# Sphingolipid species in untreated human dermal fibroblasts

Cultured human dermal fibroblasts were extracted and measured with a targeted panel covering ceramides, sphingomyelins, hexosylceramides and lactosylceramides of different fatty acyl chain lengths. Quantification used calibration curves and internal standards for each lipid class. These untreated cells are the baseline for experiments on GOLPH3, a Golgi protein that controls where sphingolipid-synthesizing enzymes sit in the Golgi and how quickly they are degraded.

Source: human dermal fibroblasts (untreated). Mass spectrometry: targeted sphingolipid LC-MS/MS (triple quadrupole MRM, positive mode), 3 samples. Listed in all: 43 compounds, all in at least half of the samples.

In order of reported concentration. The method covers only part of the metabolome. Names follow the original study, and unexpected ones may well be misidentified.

SM 18:1;O2/16:0
SM 18:1;O2/24:1
SM 18:1;O2/24:0
HexCer 18:1;O2/24:0
SM 18:1;O2/22:0
Cer 18:1;O2/16:0
SM 18:1;O2/14:0
Cer 18:1;O2/24:1
SM 18:1;O2/22:1
HexCer 18:1;O2/24:1
HexCer 18:1;O2/16:0
Cer 18:1;O2/24:0
SM 18:1;O2/18:0
LacCer 18:1;O2/24:0
Cer 18:1;O2/22:0
HexCer 18:1;O2/22:0
LacCer 18:1;O2/16:0
LacCer 18:1;O2/24:1
SM 18:1;O2/26:1
SM 18:1;O2/18:1
Cer 18:1;O2/18:0
Cer 18:1;O2/22:1
LacCer 18:1;O2/22:0
HexCer 18:1;O2/26:1
Cer 18:1;O2/14:0
Cer 18:1;O2/20:0
LacCer 18:1;O2/26:1
SM 18:1;O2/26:0
HexCer 18:1;O2/26:0
Cer 18:1;O2/26:1
HexCer 18:1;O2/18:0
Cer 18:1;O2/18:1
LacCer 18:1;O2/22:1
HexCer 18:1;O2/22:1
Cer 18:1;O2/26:0
LacCer 18:1;O2/26:0
HexCer 18:1;O2/18:1
LacCer 18:1;O2/18:0
HexCer 18:1;O2/14:0
Cer 18:1;O2/20:1
HexCer 18:1;O2/20:1
SM 18:1;O2/20:1
HexCer 18:1;O2/20:0

Sphingomyelin with a 16:0 acyl chain leads the panel, followed by sphingomyelins with 24:1 and 24:0 chains, which fits the usual acyl-chain pattern of fibroblast sphingomyelin. Hexosylceramide here can include both glucosyl- and galactosylceramide.